# Drosophila melanogaster fry (Protein furry)

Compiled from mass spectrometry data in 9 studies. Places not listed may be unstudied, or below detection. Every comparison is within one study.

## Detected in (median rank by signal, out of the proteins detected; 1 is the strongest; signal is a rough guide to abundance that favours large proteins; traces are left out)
- S2R+ cells; no. 1100 of 4200 (1 study)
- prepupa; no. 2900 of 6900 (1 study)
- testis; no. 2700 of 5700 (1 study)
- larva; no. 2900 of 5000 (1 study)
- head; no. 3700 of 5300 (3 studies, 2600 to 4200)

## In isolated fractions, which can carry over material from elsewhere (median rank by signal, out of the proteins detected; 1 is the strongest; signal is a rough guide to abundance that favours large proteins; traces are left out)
- S2 cells, lipid droplets; no. 1100 of 4100 (1 study)

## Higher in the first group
- dissected guts of adult male Drosophila melanogaster | P. entomophila infection (16 h) vs uninfected | 1.6x (n=5)

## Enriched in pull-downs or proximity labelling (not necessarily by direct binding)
- anti-GFP pull-downs from salivary glands of third instar Drosophila melanogaster larvae | MIM-Emerald pull-down vs yw control pull-down | 3.8x (n=4)